## ORC1, Origin recognition complex subunit 1, Plasmodium falciparum

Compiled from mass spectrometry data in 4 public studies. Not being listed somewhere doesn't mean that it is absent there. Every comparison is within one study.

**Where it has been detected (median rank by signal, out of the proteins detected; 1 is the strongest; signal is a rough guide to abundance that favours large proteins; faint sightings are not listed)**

* ookinetes; rank 850 of 1400 (1 study)
* cultured cells; rank 2200 of 3900 (2 studies, 2000 to 2400)
* gametocytes; rank 2500 of 4300 (1 study)

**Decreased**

* GID2 knockout vs wild type [Plasmodium falciparum parasites in cultured human red blood cells, whole cell lysate]: 1.6x (n=5)
* DPL deletion vs wild type, day 6 [Plasmodium falciparum IGP2 gametocytes in cultured human red blood cells]: 4x (n=4)
* DPL deletion vs wild type, day 9 [Plasmodium falciparum IGP2 gametocytes in cultured human red blood cells]: 4.5x (n=4)
* DPL deletion vs wild type, day 12 [Plasmodium falciparum IGP2 gametocytes in cultured human red blood cells]: 5.5x (n=4)

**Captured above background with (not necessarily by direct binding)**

* PF3D7_0306100-GFP pull-down vs control beads [GFP-trap pull-downs from nuclear extract of mixed-stage asexual Plasmodium falciparum 3D7 parasites]: 2.5x (n=4)